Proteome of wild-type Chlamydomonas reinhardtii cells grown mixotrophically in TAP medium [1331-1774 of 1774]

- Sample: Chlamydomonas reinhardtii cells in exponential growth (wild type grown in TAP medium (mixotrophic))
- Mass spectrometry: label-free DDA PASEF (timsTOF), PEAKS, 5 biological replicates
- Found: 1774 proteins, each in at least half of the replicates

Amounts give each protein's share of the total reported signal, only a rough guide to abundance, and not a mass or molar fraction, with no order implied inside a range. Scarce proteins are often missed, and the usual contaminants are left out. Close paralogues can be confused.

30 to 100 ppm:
Gene,Description
CHLRE_01g028250v5,Serine aminopeptidase S33 domain-containing protein
CHLRE_01g045550v5,Sugar phosphate transporter domain-containing protein
CHLRE_02g090150v5,Pantoate--beta-alanine ligase
CHLRE_02g095146v5,Uncharacterized protein
CHLRE_02g101850v5,Uncharacterized protein
CHLRE_02g106850v5,Uncharacterized protein
CHLRE_03g144707v5,"phosphoglucomutase (alpha-D-glucose-1,6-bisphosphate-dependent)"
CHLRE_03g151650v5,Uncharacterized protein
CHLRE_03g155001v5,isoamylase
CHLRE_03g173900v5,RING-type E3 ubiquitin transferase
CHLRE_03g201300v5,DOMON domain-containing protein
CHLRE_03g206550v5,Uncharacterized protein
CHLRE_03g207825v5,Translation initiation factor eIF2B subunit gamma
CHLRE_05g240300v5,Uncharacterized protein
CHLRE_05g240850v5,Uncharacterized protein
CHLRE_05g241450v5,SRP54-type proteins GTP-binding domain-containing protein
CHLRE_05g242858v5,Uncharacterized protein
CHLRE_06g278097v5,Uncharacterized protein
CHLRE_06g278215v5,3-hydroxyisobutyryl-CoA hydrolase
CHLRE_06g306400v5,Aminotransferase class I/classII large domain-containing protein
CHLRE_07g315700v5,peptidylprolyl isomerase
CHLRE_07g326800v5,Serine/threonine-protein phosphatase 5
CHLRE_07g335400v5,ABC transporter domain-containing protein
CHLRE_07g356850v5,UspA domain-containing protein
CHLRE_08g358556v5,Uncharacterized protein
CHLRE_08g372000v5,Uncharacterized protein
CHLRE_08g375900v5,Eukaryotic translation initiation factor 2A
CHLRE_09g388850v5,Calcium-transporting ATPase
CHLRE_09g392692v5,Uncharacterized protein
CHLRE_09g403900v5,HNH nuclease domain-containing protein
CHLRE_09g406200v5,proline--tRNA ligase
CHLRE_09g406983v5,CobW C-terminal domain-containing protein
CHLRE_09g409150v5,Mitochondrial ubiquinol-cytochrome c oxidoreductase subunit 10
CHLRE_09g414800v5,Carboxypeptidase
CHLRE_10g423550v5,Aromatic amino acid beta-eliminating lyase/threonine aldolase domain-containing protein
CHLRE_10g424500v5,Ribokinase
CHLRE_10g456750v5,GST N-terminal domain-containing protein
CHLRE_10g464600v5,EF-hand domain-containing protein
CHLRE_11g467717v5,CN hydrolase domain-containing protein
CHLRE_12g498950v5,C2 domain-containing protein
CHLRE_12g502750v5,Prefoldin subunit 6
CHLRE_12g508050v5,ARID domain-containing protein
CHLRE_12g515850v5,DNA sliding clamp PCNA
CHLRE_13g562501v5,"Selenide, water dikinase"
CHLRE_13g575900v5,SERRATE/Ars2 C-terminal domain-containing protein
CHLRE_13g602650v5,Rhodanese domain-containing protein
CHLRE_13g603000v5,PDEase domain-containing protein
CHLRE_14g628100v5,RRM domain-containing protein
CHLRE_14g629550v5,THUMP domain-containing protein
CHLRE_16g650050v5,Rhodanese domain-containing protein
CHLRE_16g664400v5,Profilin
CHLRE_16g672050v5,NAD(P)-binding domain-containing protein
CHLRE_16g674950v5,Amine oxidase domain-containing protein
CHLRE_17g696850v5,HVA22-like protein
CHLRE_17g698450v5,Uncharacterized protein
CHLRE_17g714900v5,Uncharacterized protein
CHLRE_17g724200v5,Lupus La protein
CHLRE_17g726050v5,Ubiquitin carboxyl-terminal hydrolase
CHLRE_17g737050v5,Rab-GAP TBC domain-containing protein
CHLRE_17g739550v5,Uncharacterized protein
Cre05.g240550.t1.2,
Cre06.g251300.t1.2,
Cre10.g430150.t1.2,
Cre16.g668800.t1.1,

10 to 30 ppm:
Gene name,Protein name
ARSA2,ATPase ARSA2
CFAP20,Cilia- and flagella-associated protein 20
CHLREDRAFT_174358,1-acyl-sn-glycerol-3-phosphate acyltransferase CHLREDRAFT_174358
CHLRE_01g000300v5,AB hydrolase-1 domain-containing protein
CHLRE_01g002350v5,NEDD8-activating enzyme E1 regulatory subunit
CHLRE_01g002400v5,Fungal lipase-type domain-containing protein
CHLRE_01g004900v5,DJ-1/PfpI domain-containing protein
CHLRE_01g016556v5,Casein kinase II subunit beta
CHLRE_01g022600v5,Sulfotransferase
CHLRE_01g024950v5,Uncharacterized protein
CHLRE_01g026600v5,Uncharacterized protein
CHLRE_01g027200v5,Ubiquitin-conjugating enzyme E2 H
CHLRE_01g028550v5,OTU domain-containing protein
CHLRE_01g030200v5,PPM-type phosphatase domain-containing protein
CHLRE_01g030800v5,COP9 signalosome complex subunit 2
CHLRE_01g031200v5,Signal recognition particle 14 kDa protein
CHLRE_01g032600v5,Uncharacterized protein
CHLRE_01g037850v5,Lipoyl-binding domain-containing protein
CHLRE_01g049000v5,4a-hydroxytetrahydrobiopterin dehydratase
CHLRE_01g049900v5,Uncharacterized protein
CHLRE_01g050150v5,NADH:flavin oxidoreductase/NADH oxidase N-terminal domain-containing protein
CHLRE_01g051000v5,Methyltransferase domain-containing protein
CHLRE_01g051450v5,Histone deacetylase complex subunit SAP30 Sin3 binding domain-containing protein
CHLRE_02g073200v5,Threonine dehydratase
CHLRE_02g074650v5,ACB domain-containing protein
CHLRE_02g075900v5,Uncharacterized protein
CHLRE_02g076300v5,Uroporphyrinogen decarboxylase
CHLRE_02g077650v5,Tyrosine specific protein phosphatases domain-containing protein
CHLRE_02g079300v5,Uncharacterized protein
CHLRE_02g079700v5,aspartate carbamoyltransferase
CHLRE_02g080600v5,Uncharacterized protein
CHLRE_02g081600v5,procollagen-proline 4-dioxygenase
CHLRE_02g087600v5,Uncharacterized protein
CHLRE_02g095126v5,4-alpha-glucanotransferase
CHLRE_02g095133v5,NAD(P)-binding domain-containing protein
CHLRE_02g095600v5,Uncharacterized protein
CHLRE_02g098800v5,Endoplasmic reticulum resident protein 29 C-terminal domain-containing protein
CHLRE_02g104650v5,RRM domain-containing protein
CHLRE_02g107150v5,Uncharacterized protein
CHLRE_02g108850v5,Large ribosomal subunit protein bL17c
CHLRE_02g108900v5,EF-hand domain-containing protein
CHLRE_02g111700v5,EF-hand domain-containing protein
CHLRE_02g141250v5,protein-serine/threonine phosphatase
CHLRE_02g141626v5,type I protein arginine methyltransferase
CHLRE_02g143650v5,Uncharacterized protein
CHLRE_02g143667v5,Plastid lipid-associated protein/fibrillin conserved domain-containing protein
CHLRE_03g146487v5,Uncharacterized protein
CHLRE_03g149650v5,"carotenoid 9,10-dioxygenase"
CHLRE_03g155650v5,Clathrin light chain
CHLRE_03g164600v5,Plasma membrane ATPase
CHLRE_03g183900v5,Uncharacterized protein
CHLRE_03g186000v5,MEKHLA domain-containing protein
CHLRE_03g192850v5,RNA cytidine acetyltransferase
CHLRE_03g194517v5,CCHC-type domain-containing protein
CHLRE_03g197650v5,Plastid lipid-associated protein/fibrillin conserved domain-containing protein
CHLRE_03g199300v5,Activator of Hsp90 ATPase AHSA1-like N-terminal domain-containing protein
CHLRE_03g200650v5,Chitinase domain-containing protein 1
CHLRE_03g201100v5,AAA+ ATPase domain-containing protein
CHLRE_03g202113v5,"Phosphoribosylaminoimidazole-succinocarboxamide synthase, chloroplastic"
CHLRE_03g203800v5,Uncharacterized protein
CHLRE_03g204950v5,SAP domain-containing protein
CHLRE_03g207700v5,Uncharacterized protein
CHLRE_03g209505v5,Protein kinase domain-containing protein
CHLRE_03g210513v5,NADH:flavin oxidoreductase/NADH oxidase N-terminal domain-containing protein
CHLRE_04g216100v5,Lactoylglutathione lyase
CHLRE_04g217929v5,Sulfite oxidase
CHLRE_04g218500v5,ShKT domain-containing protein
CHLRE_04g219950v5,RRM domain-containing protein
CHLRE_04g220350v5,V-type proton ATPase subunit a
CHLRE_04g221550v5,Uncharacterized protein
CHLRE_04g225400v5,Uncharacterized protein
CHLRE_04g226450v5,Pre-mRNA-processing factor 17
CHLRE_05g232752v5,Uncharacterized protein
CHLRE_05g241655v5,PDZ domain-containing protein
CHLRE_05g241750v5,Protein-serine/threonine kinase
CHLRE_05g243150v5,Translocation and assembly module TamB C-terminal domain-containing protein
CHLRE_05g247450v5,Rhodanese domain-containing protein
CHLRE_06g249750v5,Uncharacterized protein
CHLRE_06g251450v5,"Quinolinate synthase, chloroplastic"
CHLRE_06g257850v5,Protein phosphatase
CHLRE_06g261650v5,Prefoldin subunit 3
CHLRE_06g261750v5,Uncharacterized protein
CHLRE_06g264550v5,Uncharacterized protein
CHLRE_06g267700v5,Peptidase S49 domain-containing protein
CHLRE_06g269650v5,CBM20 domain-containing protein
CHLRE_06g270750v5,Uncharacterized protein
CHLRE_06g278086v5,Uncharacterized protein
CHLRE_06g278169v5,Uncharacterized protein
CHLRE_06g278195v5,Uncharacterized protein
CHLRE_06g278236v5,Methyltransferase type 11 domain-containing protein
CHLRE_06g279750v5,Methionine aminopeptidase
CHLRE_06g282150v5,molybdopterin molybdotransferase
CHLRE_06g284000v5,BSD domain-containing protein
CHLRE_06g285150v5,L-ascorbate peroxidase
CHLRE_06g286250v5,Mitochondrial carrier protein
CHLRE_06g286850v5,NADAR domain-containing protein
CHLRE_06g290100v5,Syntaxin 6
CHLRE_06g292000v5,VHS domain-containing protein
CHLRE_06g296400v5,"Isovaleryl-CoA dehydrogenase, mitochondrial"
CHLRE_06g298100v5,Uncharacterized protein
CHLRE_06g298350v5,Uncharacterized protein
CHLRE_06g307450v5,Splicing factor 3A subunit 1
CHLRE_06g309717v5,Fe-S metabolism associated domain-containing protein
CHLRE_07g313700v5,glutamate--tRNA ligase
CHLRE_07g315100v5,Thioredoxin domain-containing protein
CHLRE_07g319100v5,Prostaglandin E synthase 2
CHLRE_07g320950v5,Alfin N-terminal domain-containing protein
CHLRE_07g328400v5,RNA binding protein
CHLRE_07g330300v5,RRM domain-containing protein
CHLRE_07g332500v5,Glycosyltransferase
CHLRE_07g335200v5,"Elongation factor Tu, chloroplastic"
CHLRE_07g335700v5,Uncharacterized protein
CHLRE_07g336200v5,ubiquitinyl hydrolase 1
CHLRE_07g349250v5,Cupin type-2 domain-containing protein
CHLRE_07g350500v5,valine--tRNA ligase
CHLRE_07g352800v5,tRNA ligase phosphodiesterase domain-containing protein
CHLRE_07g357900v5,Calnexin
CHLRE_08g358552v5,Uncharacterized protein
CHLRE_08g358950v5,MICOS complex subunit MIC60
CHLRE_08g364700v5,RRM domain-containing protein
CHLRE_08g368500v5,Uncharacterized protein
CHLRE_08g370450v5,GrpE protein homolog
CHLRE_08g373250v5,Proteasome subunit alpha type
CHLRE_08g375500v5,glutamine--fructose-6-phosphate transaminase (isomerizing)
CHLRE_08g377150v5,Uncharacterized protein
CHLRE_08g378850v5,ribose-phosphate diphosphokinase
CHLRE_08g381800v5,Nudix hydrolase domain-containing protein
CHLRE_09g386743v5,Uncharacterized protein
CHLRE_09g386756v5,Methyltransferase FkbM domain-containing protein
CHLRE_09g387393v5,histone deacetylase
CHLRE_09g388400v5,Uncharacterized protein
CHLRE_09g390604v5,Uncharacterized protein
CHLRE_09g391838v5,Fungal lipase-type domain-containing protein
CHLRE_09g394200v5,FAS1 domain-containing protein
CHLRE_09g394350v5,Uncharacterized protein
CHLRE_09g394473v5,CBM20 domain-containing protein
CHLRE_09g394621v5,CBM20 domain-containing protein
CHLRE_09g396326v5,GYF domain-containing protein
CHLRE_09g398067v5,peptidylprolyl isomerase
CHLRE_09g398993v5,4-hydroxyphenylpyruvate dioxygenase
CHLRE_09g399178v5,MPN domain-containing protein
CHLRE_09g400050v5,Uncharacterized protein
CHLRE_09g403219v5,"DNA-directed RNA polymerases I, II, and III subunit RPABC1"
CHLRE_09g405800v5,CBS domain-containing protein
CHLRE_09g408600v5,Extradiol ring-cleavage dioxygenase class III enzyme subunit B domain-containing protein
CHLRE_09g409350v5,Uncharacterized protein
CHLRE_10g419050v5,Uncharacterized protein
CHLRE_10g419750v5,Plastid-encoded RNA polymerase subunit alpha
CHLRE_10g422700v5,Methyltransferase type 11 domain-containing protein
CHLRE_10g423650v5,Large ribosomal subunit protein uL11c
CHLRE_10g424900v5,Fe2OG dioxygenase domain-containing protein
CHLRE_10g425950v5,YbaK/aminoacyl-tRNA synthetase-associated domain-containing protein
CHLRE_10g434200v5,Uncharacterized protein
CHLRE_10g437450v5,Heterogeneous nuclear ribonucleoprotein Q acidic domain-containing protein
CHLRE_10g437950v5,alpha-mannosidase
CHLRE_10g438550v5,Uncharacterized protein
CHLRE_10g439350v5,Uncharacterized protein
CHLRE_10g439700v5,RRM domain-containing protein
CHLRE_10g440400v5,Uncharacterized protein
CHLRE_10g447300v5,Uncharacterized protein
CHLRE_10g454250v5,peptidylprolyl isomerase
CHLRE_10g456250v5,Uncharacterized protein
CHLRE_10g466500v5,Uncharacterized protein
CHLRE_11g467524v5,Uridine diphosphate glucose pyrophosphatase NUDT14
CHLRE_11g467550v5,"Dihydroorotase, mitochondrial"
CHLRE_11g467590v5,Uncharacterized protein
CHLRE_11g467612v5,Arsenite methyltransferase
CHLRE_11g467688v5,FAD-binding PCMH-type domain-containing protein
CHLRE_11g467781v5,ABC transporter domain-containing protein
CHLRE_11g468377v5,Uncharacterized protein
CHLRE_11g474950v5,Uncharacterized protein
CHLRE_11g475850v5,Uncharacterized protein
CHLRE_11g479250v5,Uncharacterized protein
CHLRE_12g487400v5,Defective in cullin neddylation protein
CHLRE_12g489750v5,Cilia- and flagella-associated protein 52
CHLRE_12g494800v5,Uncharacterized protein
CHLRE_12g497850v5,Uncharacterized protein
CHLRE_12g498850v5,cathepsin X
CHLRE_12g499150v5,Uncharacterized protein
CHLRE_12g499400v5,Peptidyl-prolyl cis-trans isomerase
CHLRE_12g499900v5,Vacuolar protein sorting-associated protein 29
CHLRE_12g501050v5,Aldehyde dehydrogenase domain-containing protein
CHLRE_12g503350v5,Plastid lipid-associated protein/fibrillin conserved domain-containing protein
CHLRE_12g509000v5,Mitogen-activated protein kinase
CHLRE_12g510850v5,Uncharacterized protein
CHLRE_12g518900v5,NADP-dependent oxidoreductase domain-containing protein
CHLRE_12g520450v5,ShKT domain-containing protein
CHLRE_12g521350v5,Uncharacterized protein
CHLRE_12g522300v5,EF-hand domain-containing protein
CHLRE_12g522550v5,Kinesin-like protein
CHLRE_12g524300v5,Uncharacterized protein
CHLRE_12g525150v5,Uncharacterized protein
CHLRE_12g527550v5,Uncharacterized protein
CHLRE_12g539100v5,RNA helicase
CHLRE_12g540076v5,FACT complex subunit
CHLRE_12g541600v5,Ysc84 actin-binding domain-containing protein
CHLRE_12g546650v5,E2 ubiquitin-conjugating enzyme
CHLRE_12g549450v5,Fumarylacetoacetase-like C-terminal domain-containing protein
CHLRE_12g556600v5,NADP-dependent glyceraldehyde-3-phosphate dehydrogenase
CHLRE_12g557250v5,Dynamin N-terminal domain-containing protein
CHLRE_12g558700v5,Nucleoside diphosphate kinase
CHLRE_12g560200v5,Glucosamine 6-phosphate N-acetyltransferase
CHLRE_13g561850v5,Carbohydrate kinase PfkB domain-containing protein
CHLRE_13g563150v5,Uncharacterized protein
CHLRE_13g564400v5,Uncharacterized protein
CHLRE_13g567450v5,Uncharacterized protein
CHLRE_13g568400v5,AAA+ ATPase domain-containing protein
CHLRE_13g568800v5,Mitochondrial NADH:ubiquinone oxidoreductase 18 kDa subunit
CHLRE_13g569350v5,Flavanone 4-reductase
CHLRE_13g573400v5,Uncharacterized protein
CHLRE_13g576400v5,Uncharacterized protein
CHLRE_13g577450v5,glycerol-3-phosphate dehydrogenase
CHLRE_13g577500v5,t-SNARE coiled-coil homology domain-containing protein
CHLRE_13g578150v5,4-hydroxy-4-methyl-2-oxoglutarate aldolase
CHLRE_13g578650v5,NAD(P)-binding domain-containing protein
CHLRE_13g582800v5,ATP-grasp domain-containing protein
CHLRE_14g610950v5,Proteasome subunit beta
CHLRE_14g616100v5,FK506-binding protein
CHLRE_14g616600v5,G domain-containing protein
CHLRE_14g618400v5,ABC transporter domain-containing protein
CHLRE_14g625500v5,Uncharacterized protein
CHLRE_14g628450v5,PPIase cyclophilin-type domain-containing protein
CHLRE_14g633550v5,SCP2 domain-containing protein
CHLRE_15g636300v5,CAP-Gly domain-containing protein
CHLRE_15g637216v5,Uncharacterized protein
CHLRE_15g639500v5,Uncharacterized protein
CHLRE_16g649350v5,Uncharacterized protein
CHLRE_16g653700v5,PH domain-containing protein
CHLRE_16g658075v5,Nudix hydrolase domain-containing protein
CHLRE_16g658650v5,Myosin heavy chain
CHLRE_16g659850v5,Uncharacterized protein
CHLRE_16g661350v5,Rubisco LSMT substrate-binding domain-containing protein
CHLRE_16g661700v5,DUF3456 domain-containing protein
CHLRE_16g662200v5,CYTH domain-containing protein
CHLRE_16g663400v5,Uncharacterized protein
CHLRE_16g664850v5,Protein kinase domain-containing protein
CHLRE_16g665200v5,Uncharacterized protein
CHLRE_16g671750v5,Prefoldin subunit 4
CHLRE_16g673550v5,Methylthioribose-1-phosphate isomerase
CHLRE_16g673617v5,Prokaryotic-type class I peptide chain release factors domain-containing protein
CHLRE_16g674300v5,Uncharacterized protein
CHLRE_16g675350v5,tripeptidyl-peptidase II
CHLRE_16g675450v5,Short-chain dehydrogenase/reductase
CHLRE_16g677250v5,Thioesterase domain-containing protein
CHLRE_16g678000v5,Uncharacterized protein
CHLRE_16g678213v5,Palmitoyl-protein thioesterase 1
CHLRE_16g679500v5,NADH:ubiquinone oxidoreductase B8 subunit
CHLRE_16g684150v5,DUF7880 domain-containing protein
CHLRE_16g685050v5,Uncharacterized protein
CHLRE_16g685277v5,Uncharacterized protein
CHLRE_16g685901v5,Importin N-terminal domain-containing protein
CHLRE_16g687182v5,SAM domain-containing protein
CHLRE_16g687950v5,Electron transfer flavoprotein subunit alpha
CHLRE_16g688050v5,Uncharacterized protein
CHLRE_16g689871v5,isoleucine--tRNA ligase
CHLRE_16g692400v5,Uncharacterized protein
CHLRE_16g692800v5,NADP-dependent oxidoreductase domain-containing protein
CHLRE_16g693202v5,assimilatory sulfite reductase (ferredoxin)
CHLRE_16g694400v5,Mce/MlaD domain-containing protein
CHLRE_16g694402v5,WD repeat-containing protein 54 beta-propeller domain-containing protein
CHLRE_17g697650v5,Prolyl endopeptidase
CHLRE_17g705850v5,PUA domain-containing protein
CHLRE_17g715000v5,33 kDa chaperonin
CHLRE_17g721700v5,Uncharacterized protein
CHLRE_17g723250v5,Uncharacterized protein
CHLRE_17g723550v5,histidinol-phosphatase
CHLRE_17g725301v5,RRM domain-containing protein
CHLRE_17g727700v5,RNA helicase
CHLRE_17g728150v5,Uncharacterized protein
CHLRE_17g729150v5,RRM domain-containing protein
CHLRE_17g734516v5,Uncharacterized protein
CHLRE_17g745697v5,Protein ENHANCED DISEASE RESISTANCE 2 C-terminal domain-containing protein
CHLRE_19g750147v5,Uncharacterized protein
Cre01.g010000.t1.2,
Cre02.g082550.t1.2,
Cre03.g156600.t1.2,
Cre06.g252000.t1.2,
Cre06.g257000.t1.2,
Cre17.g702500.t1.2,
RSP1,Flagellar radial spoke protein 1
RSP4,Flagellar radial spoke protein 4

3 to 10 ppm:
Gene name,Protein name
CHLRE_01g009350v5,Agmatine deiminase
CHLRE_01g010848v5,Pyridoxal phosphate homeostasis protein
CHLRE_01g015750v5,NIPSNAP domain-containing protein
CHLRE_01g016050v5,MPN domain-containing protein
CHLRE_01g051800v5,Aminotransferase class I/classII large domain-containing protein
CHLRE_01g058886v5,Uncharacterized protein
CHLRE_02g073750v5,Kinesin-like protein
CHLRE_02g077401v5,Uncharacterized protein
CHLRE_02g077550v5,Pherophorin domain-containing protein
CHLRE_02g091150v5,COP-II coat subunit
CHLRE_02g098850v5,FAD/NAD(P)-binding domain-containing protein
CHLRE_02g111800v5,Uncharacterized protein
CHLRE_02g114250v5,"1,4-dihydroxy-2-naphthoyl-CoA synthase"
CHLRE_02g117250v5,Glycoside hydrolase family 42 N-terminal domain-containing protein
CHLRE_02g119900v5,Peptidase C1A papain C-terminal domain-containing protein
CHLRE_02g145050v5,GHMP kinase N-terminal domain-containing protein
CHLRE_03g145247v5,Uncharacterized protein
CHLRE_03g155200v5,chorismate mutase
CHLRE_03g169850v5,cysteine--tRNA ligase
CHLRE_03g175250v5,Squalene synthase
CHLRE_03g177350v5,Uncharacterized protein
CHLRE_03g180800v5,Histone deacetylase interacting domain-containing protein
CHLRE_03g188650v5,Plastid lipid-associated protein/fibrillin conserved domain-containing protein
CHLRE_03g194250v5,Ubiquitin carboxyl-terminal hydrolase
CHLRE_03g195200v5,Uncharacterized protein
CHLRE_03g200050v5,EF-hand domain-containing protein
CHLRE_04g216902v5,Dynein assembly factor with WD repeat domains 1
CHLRE_04g225350v5,GYF domain-containing protein
CHLRE_05g230600v5,UV-B photoreceptor
CHLRE_05g233300v5,diphthine methyl ester synthase
CHLRE_05g234665v5,Beta-adaptin appendage C-terminal subdomain domain-containing protein
CHLRE_05g241100v5,Uncharacterized protein
CHLRE_05g243451v5,Maf-like protein
CHLRE_05g244800v5,NADH:ubiquinone oxidoreductase intermediate-associated protein 30 domain-containing protein
CHLRE_06g250300v5,Cytoplasmic dynein 2 heavy chain 1
CHLRE_06g252450v5,Uncharacterized protein
CHLRE_06g281800v5,Uncharacterized protein
CHLRE_06g292500v5,Uncharacterized protein
CHLRE_06g293051v5,Ammonium transporter
CHLRE_06g295500v5,SGNH hydrolase-type esterase domain-containing protein
CHLRE_06g299700v5,SOUL heme-binding protein
CHLRE_06g308900v5,Bacterial surface antigen (D15) domain-containing protein
CHLRE_07g313164v5,Carboxypeptidase
CHLRE_07g313450v5,Uncharacterized protein
CHLRE_07g326450v5,PX domain-containing protein
CHLRE_07g354200v5,glyceraldehyde-3-phosphate dehydrogenase (NADP(+)) (phosphorylating)
CHLRE_08g367600v5,Cysteine synthase
CHLRE_08g383450v5,FIST domain-containing protein
CHLRE_09g394510v5,CBM20 domain-containing protein
CHLRE_09g399300v5,peptidylprolyl isomerase
CHLRE_09g401350v5,Plastid lipid-associated protein/fibrillin conserved domain-containing protein
CHLRE_09g404650v5,Vacuolar protein sorting-associated protein 51 homolog
CHLRE_09g407950v5,Uncharacterized protein
CHLRE_10g422150v5,Lysosomal Pro-X carboxypeptidase
CHLRE_10g427150v5,Pre-mRNA-splicing factor ISY1
CHLRE_10g428050v5,Uncharacterized protein
CHLRE_10g431850v5,Uncharacterized protein
CHLRE_10g442400v5,G10 protein
CHLRE_10g451400v5,Molybdopterin biosynthesis protein CNX1
CHLRE_11g467531v5,Flagellar associated protein
CHLRE_11g467630v5,Amidase domain-containing protein
CHLRE_12g491500v5,NEDD8-activating enzyme E1 catalytic subunit
CHLRE_12g499350v5,Uncharacterized protein
CHLRE_12g501100v5,TRAM domain-containing protein
CHLRE_12g503500v5,Golgi apparatus protein 1
CHLRE_12g508250v5,USP domain-containing protein
CHLRE_12g511050v5,Uncharacterized protein
CHLRE_12g512550v5,Uncharacterized protein
CHLRE_12g534400v5,Cupin domain-containing protein
CHLRE_12g544000v5,NADP-dependent oxidoreductase domain-containing protein
CHLRE_12g546500v5,Cytochrome b561 domain-containing protein
CHLRE_12g547400v5,Uncharacterized protein
CHLRE_12g553100v5,Enhancer of mRNA-decapping protein 4 C-terminal domain-containing protein
CHLRE_12g553678v5,Uncharacterized protein
CHLRE_13g562750v5,Uncharacterized protein
CHLRE_13g591400v5,pantothenate kinase
CHLRE_13g603650v5,Uncharacterized protein
CHLRE_13g607450v5,Dihydroxyacetone kinase
CHLRE_14g618050v5,Plastid lipid-associated protein/fibrillin conserved domain-containing protein
CHLRE_14g625450v5,MPBQ/MBSQ family SAM-binding methyltransferase profile domain-containing protein
CHLRE_14g633650v5,PRP1 splicing factor N-terminal domain-containing protein
CHLRE_15g635650v5,SAP domain-containing protein
CHLRE_15g636950v5,Uncharacterized protein
CHLRE_16g651500v5,Uncharacterized protein
CHLRE_16g659150v5,RRM domain-containing protein
CHLRE_16g671000v5,FAD/NAD(P)-binding domain-containing protein
CHLRE_16g674964v5,Pirin-like protein
CHLRE_16g676450v5,Uncharacterized protein
CHLRE_16g676550v5,Uncharacterized protein
CHLRE_16g676650v5,AP-1 complex subunit gamma
CHLRE_16g682800v5,Uncharacterized protein
CHLRE_16g689650v5,Autophagy-related protein
CHLRE_17g699600v5,Uncharacterized protein
CHLRE_17g706950v5,Uncharacterized protein
CHLRE_17g715350v5,Arf-GAP domain-containing protein
CHLRE_17g722650v5,Uncharacterized protein
CHLRE_17g744147v5,Uncharacterized protein
CLPT4,"ATP-dependent Clp protease ATP-binding subunit CLPT4, chloroplastic"
IFT25,Intraflagellar transport protein 25